NT5DC3 (5'-nucleotidase domain-containing protein 3), Homo sapiens (entries 1 to 238 of 477)

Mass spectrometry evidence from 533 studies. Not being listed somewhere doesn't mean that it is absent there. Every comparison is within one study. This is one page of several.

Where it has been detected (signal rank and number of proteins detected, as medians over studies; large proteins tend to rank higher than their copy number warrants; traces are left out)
  prostate tumor orthograft (Homo sapiens with Mus musculus) | #95 of 3000 (1 study)
  COR-L24 cells | #330 of 8500 (1 study)
  UPMM3 cells | #250 of 3200 (1 study)
  UPMM2 cells | #320 of 3000 (1 study)
  LS174T cells | #520 of 6000 (1 study)
  WaGa cells (Homo sapiens with Merkel cell polyomavirus) | #590 of 4200 (1 study)
  MEL202 R625G-DEG cells | #860 of 7900 (1 study)
  CA1 region of hippocampus | #790 of 5300 (1 study)
  92-1 cells | #670 of 2900 (1 study)
  occipital artery | #830 of 4200 (1 study)
  MKL-1 cells (Homo sapiens with Merkel cell polyomavirus) | #810 of 3900 (1 study)
  glioma stem cells | #1100 of 7000 (3 studies, 850 to 5000)
  Merkel cell carcinoma xenograft tumor (Homo sapiens with Mus musculus) | #1400 of 11000 (1 study)
  KM12L4a cells | #1000 of 5600 (1 study)
  UPMD2 cells | #790 of 3200 (1 study)
  temporal artery | #920 of 4200 (1 study)
  C3A cells | #880 of 3400 (1 study)
  perirhinal cortex | #1100 of 4900 (1 study)
  entorhinal cortex | #1100 of 4800 (1 study)
  SW1463 cells | #1500 of 8600 (1 study)
  PeTa cells | #1000 of 3700 (1 study)
  pancreatic islets | #1400 of 6900 (1 study)
  dentate gyrus | #1200 of 4900 (1 study)
  frontal cortex | #1000 of 3700 (5 studies, 940 to 2100)
  glioblastoma stem cells | #930 of 2900 (2 studies, 520 to 1300)
  hippocampus | #1200 of 4100 (4 studies, 530 to 1900)
  SNU-C5 cells (Homo sapiens with Escherichia coli) | #1700 of 9100 (1 study)
  cardiac organoids | #1300 of 5000 (2 studies, 920 to 1700)
  astrocytes (Homo sapiens with Severe acute respiratory syndrome coronavirus 2) | #1400 of 5600 (1 study)
  2-cell embryo | #1400 of 6100 (1 study)
  Purkinje cells | #1100 of 3400 (1 study)
  temporal cortex | #1300 of 4800 (2 studies)
  TT cells | #1700 of 8100 (1 study)
  astrocytes (Homo sapiens with Human immunodeficiency virus 1 with Severe acute respiratory syndrome coronavirus 2) | #1500 of 5600 (1 study)
  SNU-C5 cells | #1800 of 8000 (1 study)
  germinal vesicle oocytes | #1500 of 6000 (1 study)
  astrocytes | #1400 of 4800 (2 studies, 720 to 2000)
  hippocampal graft (Homo sapiens with Mus musculus) | #1800 of 7600 (1 study)
  N/TERT-1 keratinocytes | #1700 of 6900 (1 study)
  OMM2.5 cells | #1200 of 3400 (1 study)
  white matter | #1700 of 6900 (1 study)
  GSC456 glioblastoma stem cells | #1800 of 7000 (1 study)
  SU.86.86 cells | #1900 of 7900 (1 study)
  NCI-H660 cells | #2100 of 9500 (1 study)
  iPSC-derived astrocytes | #1800 of 6800 (3 studies, 190 to 2000)
  LS180 cells | #2300 of 11000 (1 study)
  proximal tubular epithelial cells | #1700 of 6400 (1 study)
  KCNR cells | #2100 of 8700 (1 study)
  IMR-32 cells | #1300 of 3200 (1 study)
  premotor cortex | #1400 of 3700 (1 study)
  pancreatic β-like cell spheroids | #1100 of 2400 (1 study)
  midbrain organoids | #1800 of 6300 (1 study)
  limbal epithelial stem cells | #1500 of 4100 (1 study)
  mammary epithelial and breast cancer cell lines | #1500 of 4300 (1 study)
  prefrontal cortex | #2200 of 8500 (1 study)
  iPSC-derived retinal pigment epithelium | #2100 of 7600 (1 study)
  Flp-In T-REx 293 cells | #2200 of 8300 (1 study)
  PEO1 cells | #1900 of 6300 (1 study)
  cerebral cortex | #1800 of 5500 (5 studies, 1100 to 3800)
  keratinocytes | #1600 of 4000 (5 studies, 1000 to 2800)
  WM239A cells | #2100 of 7200 (1 study)
  KM12SM cells | #2000 of 6700 (1 study)
  A-498 cells | #2200 of 7400 (1 study)
  iPSC-derived astrocytes (Homo sapiens with JC polyomavirus) | #2200 of 7600 (1 study)
  OE33 cells | #1900 of 5500 (1 study)
  HT-1080 cells | #2300 of 8200 (3 studies, 2300 to 3100)
  ARPE-19 cells | #2100 of 6600 (2 studies, 2000 to 2200)
  colon cancer cells | #2000 of 6100 (1 study)
  temporal lobe | #1600 of 3800 (1 study)
  U251 cells | #1900 of 5400 (3 studies, 1800 to 2000)
  dorsolateral prefrontal cortex | #1400 of 2800 (1 study)
  oocytes | #1100 of 1900 (1 study)
  A673 cells | #2100 of 6300 (1 study)
  HFFF2 cells (Homo sapiens with Human betaherpesvirus 5) | #2200 of 6800 (1 study)
  patient-derived tumoroids | #2200 of 6600 (1 study)
  colon organoids | #2300 of 7500 (1 study)
  melanoma | #2300 of 7400 (2 studies, 2200 to 2400)
  middle temporal gyrus | #1500 of 3200 (1 study)
  glioblastoma cells | #2200 of 6800 (4 studies, 1100 to 3200)
  myoblasts | #1200 of 2000 (1 study)
  retinal pigment epithelium | #2300 of 7100 (1 study)
  choroid plexus organoids | #2200 of 6300 (1 study)
  CuFi-5 cells | #1700 of 3700 (1 study)
  AML cells | #2200 of 6200 (2 studies, 1600 to 2700)
  prostate cancer organoids | #2400 of 7100 (1 study)
  iPSC-derived cortical neurons | #1900 of 4600 (1 study)
  sensorimotor cortex | #1600 of 3200 (1 study)
  meninges | #1400 of 2400 (1 study)
  colorectal cancer organoid cells | #2000 of 4700 (2 studies, 1900 to 2000)
  blastocyst | #2200 of 5800 (1 study)
  SaOS-2 cells | #2100 of 5400 (2 studies, 2000 to 2200)
  IMR-90 cells | #2500 of 7500 (1 study)
  myotubes | #1400 of 2300 (2 studies)
  HEK293T cells (Homo sapiens with Severe acute respiratory syndrome coronavirus 2) | #2100 of 5200 (1 study)
  SK-MEL-28 cells | #2400 of 7000 (2 studies, 1600 to 3300)
  A549 cells (Homo sapiens with Influenza A virus) | #2700 of 8600 (3 studies, 2600 to 2800)
  kidney tubular epithelial cells | #2900 of 9200 (1 study)
  KYSE-270 cells | #2700 of 8300 (1 study)
  tumor pericytes | #2200 of 5600 (1 study)
  Panc 10.05 cells | #2200 of 5500 (1 study)
  neural progenitor cells | #2600 of 7500 (2 studies, 300 to 4900)
  HFF-1 cells (Homo sapiens with Human betaherpesvirus 5) | #2200 of 5100 (1 study)
  ovarian clear cell carcinoma cells | #2400 of 6100 (1 study)
  skeletal muscle | #1600 of 2700 (1 study)
  GP2d cells | #2400 of 6200 (1 study)
  Huh7 cells (Homo sapiens with Severe acute respiratory syndrome coronavirus 2) | #2700 of 7600 (1 study)
  PSN1 cells | #2900 of 8900 (1 study)
  fibroblasts (Homo sapiens with Human betaherpesvirus 5) | #2600 of 6900 (1 study)
  22Rv1 cells | #2400 of 6000 (5 studies, 1400 to 3100)
  Hs 578T cells | #2300 of 5500 (1 study)
  MNT-1 cells | #2400 of 5800 (2 studies, 2000 to 2700)
  PC-3 cells | #2600 of 6600 (8 studies, middle half 2200 to 3000)
  OVCAR-8 cells | #2500 of 6300 (2 studies, 1800 to 3200)
  GAMG cells | #2600 of 7000 (2 studies, 1900 to 3400)
  brain | #2200 of 4700 (5 studies, 1300 to 2600)
  LNCaP cells | #2500 of 6100 (6 studies, 1600 to 2800)
  Ewing sarcoma cells | #2700 of 7300 (1 study)
  HFFF-TERT fibroblasts (Homo sapiens with Human betaherpesvirus 5) | #2700 of 7000 (2 studies, 2100 to 3300)
  MDA-MB-231 cells | #2400 of 5700 (21 studies, middle half 2100 to 2900)
  Calu-3 cells | #2800 of 7400 (2 studies, 2700 to 3000)
  osteoblasts | #2800 of 7100 (1 study)
  T24 cells | #2900 of 7700 (2 studies, 2700 to 3200)
  hTERT RPE-1 cells | #2900 of 7800 (2 studies, 2100 to 3800)
  LPS141 cells | #2700 of 6600 (1 study)
  SK-HEP-1 cells | #2000 of 3600 (1 study)
  HL-60 cells | #2500 of 5900 (1 study)
  HFFF2 cells | #2700 of 6700 (1 study)
  Ishikawa cells | #2500 of 5400 (2 studies, 2000 to 2900)
  HCCLM3 cells | #2600 of 5800 (1 study)
  NCI-H1568 cells | #2900 of 7200 (1 study)
  KM12 cells | #2800 of 6700 (1 study)
  BT-549 cells | #2600 of 5900 (2 studies, 1600 to 3700)
  A375R cells | #2600 of 5600 (1 study)
  placenta | #1700 of 2500 (1 study)
  fibroblasts (Homo sapiens with human cytomegalovirus) | #2800 of 6600 (1 study)
  hepatocytes | #2500 of 5200 (1 study)
  293T cells | #3000 of 7600 (1 study)
  motor cortex | #1900 of 3000 (1 study)
  bronchial epithelial cells | #2600 of 5500 (1 study)
  293T cells (Homo sapiens with Severe acute respiratory syndrome coronavirus 2) | #3100 of 7600 (1 study)
  lymphoma cell lines | #3400 of 9100 (1 study)
  HCT116 cells | #2800 of 6000 (23 studies, middle half 2400 to 3500)
  giant cell tumor of bone cells | #3100 of 7000 (1 study)
  glioblastoma primary cells | #2000 of 3200 (1 study)
  MelJuSo cells | #2600 of 5000 (2 studies, 1400 to 3700)
  embryoid bodies | #3600 of 9500 (1 study)
  A549 cells (Homo sapiens with Human adenovirus C serotype 5) | #2700 of 5600 (1 study)
  SW1990 cells | #3100 of 7000 (1 study)
  RPE1 cells | #2500 of 4600 (3 studies, 2000 to 2900)
  MDA-MB-468 cells | #3800 of 11000 (1 study)
  SK-MEL-2 cells | #3000 of 6600 (1 study)
  Calu-3 cells (Homo sapiens with Severe acute respiratory syndrome coronavirus 2) | #3200 of 7400 (3 studies, 2700 to 3500)
  BT-20 cells | #3300 of 8100 (1 study)
  bronchial epithelial cells (Homo sapiens with Severe acute respiratory syndrome-related coronavirus) | #2700 of 5400 (1 study)
  cerebellum | #2300 of 3700 (1 study)
  BE(2)-C cells | #3200 of 7400 (1 study)
  coronary artery smooth muscle cells | #2400 of 4000 (1 study)
  AsPC-1 cells | #3100 of 6700 (1 study)
  HEK293T cells | #3000 of 6400 (23 studies, middle half 2400 to 3700)
  SH-SY5Y cells | #3600 of 9000 (6 studies, 3100 to 4300)
  A549-ACE2 cells | #3000 of 6300 (1 study)
  A549-ACE2 cells (Homo sapiens with Severe acute respiratory syndrome coronavirus 2) | #3000 of 6300 (1 study)
  diffuse intrinsic pontine glioma cells | #2400 of 3800 (1 study)
  HFF-1 cells | #3300 of 7200 (2 studies, 2500 to 4000)
  MRC-5 cells (Homo sapiens with Simian adenovirus Y25 with Severe acute respiratory syndrome coronavirus 2) | #3000 of 5900 (1 study)
  pancreatic cancer cells | #3200 of 7000 (2 studies, 2200 to 4300)
  N/TERT keratinocytes | #2600 of 4700 (1 study)
  MRC-5 cells | #3000 of 5900 (1 study)
  THP-1 macrophages (Homo sapiens with Vaccinia virus) | #3300 of 7200 (1 study)
  T47D cells | #3000 of 5800 (2 studies, 1800 to 4200)
  fibroblasts (Homo sapiens with Murine respirovirus) | #3300 of 7300 (1 study)
  bronchial epithelial cells (Homo sapiens with Severe acute respiratory syndrome coronavirus 2) | #2900 of 5400 (1 study)
  fibroblasts | #3300 of 7300 (3 studies, 2600 to 3600)
  A375 cells | #3100 of 6200 (9 studies, middle half 2000 to 3200)
  Huh7 cells (Homo sapiens with SARS coronavirus) | #3100 of 6500 (1 study)
  A549 cells | #3300 of 7100 (18 studies, middle half 2700 to 3700)
  differentiated neural progenitor cells | #3000 of 5900 (1 study)
  Mast97 cells | #3700 of 8700 (1 study)
  OMM2.3 cells | #2300 of 3300 (1 study)
  pericytes | #3200 of 6500 (1 study)
  gingival fibroblasts (Homo sapiens with Human alphaherpesvirus 1) | #2900 of 5200 (1 study)
  H441 cells | #3500 of 7700 (2 studies, 3000 to 4100)
  RD cells | #3500 of 7700 (2 studies, 2500 to 4500)
  high-grade glioma | #2700 of 4600 (1 study)
  parietal cortex | #2400 of 3700 (1 study)
  osteosarcoma cells | #3400 of 7100 (1 study)
  bone marrow mesenchymal stem cells | #3400 of 7100 (1 study)
  Jurkat cells | #3600 of 7800 (2 studies, 2700 to 4400)
  T-REx-293 cells | #3800 of 8900 (1 study)
  HepG2 cells | #3500 of 7400 (14 studies, middle half 2800 to 4300)
  HEK293 cells | #3400 of 7100 (26 studies, middle half 3000 to 4000)
  prostate cancer cells | #4000 of 9600 (1 study)
  bone marrow stromal stem cells | #2500 of 3700 (1 study)
  BT-474 cells | #3500 of 7300 (2 studies, 1800 to 5200)
  HEK293A cells | #2700 of 4400 (1 study)
  colon | #3100 of 5600 (2 studies, 2300 to 3800)
  SW620 cells | #3400 of 6800 (3 studies, 2000 to 3500)
  MAST109 cells | #3900 of 8700 (1 study)
  LGG275 astrocytoma cells | #3000 of 5300 (1 study)
  HLE-B3 cells | #2800 of 4600 (1 study)
  hESC-derived organoids | #3500 of 7200 (1 study)
  MCF-7 cells | #3500 of 7000 (14 studies, middle half 2800 to 4100)
  femoral artery | #2500 of 3600 (1 study)
  THP-1 cells | #3300 of 6100 (7 studies, 2300 to 4400)
  KM12C cells | #3500 of 6800 (1 study)
  NB1 cells | #3800 of 8300 (2 studies, 3600 to 4100)
  HFFF-TERT fibroblasts (Homo sapiens with human cytomegalovirus) | #3200 of 5800 (1 study)
  induced neurons | #3700 of 7600 (3 studies, 2800 to 3800)
  valve interstitial cells | #3700 of 7600 (1 study)
  SK-N-BE(2) cells | #3400 of 6600 (2 studies, 3200 to 3700)
  MM.1S cells | #3600 of 7000 (3 studies, 3500 to 4000)
  cultured cancer cells | #3900 of 8300 (1 study)
  pancreatic neuroendocrine neoplasm | #3600 of 7000 (1 study)
  mesenchymal stem cells | #3700 of 7500 (1 study)
  DLD-1 cells | #4100 of 9300 (2 studies, 3800 to 4500)
  substantia nigra | #3100 of 5000 (2 studies, 2500 to 3600)
  cerebral organoids | #3600 of 6800 (4 studies, 1700 to 4900)
  hepatic stellate cells | #3500 of 6400 (1 study)
  NCI-H2030 cells | #3400 of 6200 (1 study)
  MIA PaCa-2 cells | #3600 of 6900 (4 studies, 3200 to 4300)
  Huh7 xenograft tumor (Homo sapiens with Mus musculus) | #2900 of 4400 (1 study)
  QBI-293 cells | #3600 of 7000 (1 study)
  iPSC-derived neurons | #3800 of 7500 (4 studies, 3000 to 4800)
  SNU-423 cells | #3600 of 6600 (1 study)
  dental pulp stem cells | #2900 of 4400 (1 study)
  iPSC-derived endothelial cells | #3600 of 6700 (1 study)
  A549 cells (Homo sapiens with Simian adenovirus Y25 with Severe acute respiratory syndrome coronavirus 2) | #3500 of 6400 (1 study)
  HT-29 cells | #4200 of 9100 (3 studies, 400 to 5700)
  induced hepatocytes | #3400 of 5900 (1 study)
  thoracic aorta | #3700 of 6800 (1 study)
  exocrine pancreas | #3600 of 6700 (1 study)
  HFFF-TERT fibroblasts (Homo sapiens with Vaccinia virus) | #3700 of 6900 (2 studies)
  RKO cells | #3800 of 7100 (4 studies, 2300 to 4500)
  A549-hACE2 cells (Homo sapiens with Severe acute respiratory syndrome coronavirus 2) | #3700 of 6700 (1 study)
  soleus muscle | #3100 of 4700 (2 studies, 2200 to 3900)
  pericytes (Homo sapiens with Human immunodeficiency virus 1 with Severe acute respiratory syndrome coronavirus 2) | #3600 of 6500 (1 study)
  adrenal gland | #3700 of 6900 (2 studies, 2300 to 5200)
  U1 cells (Homo sapiens with Human immunodeficiency virus 1) | #3600 of 6400 (1 study)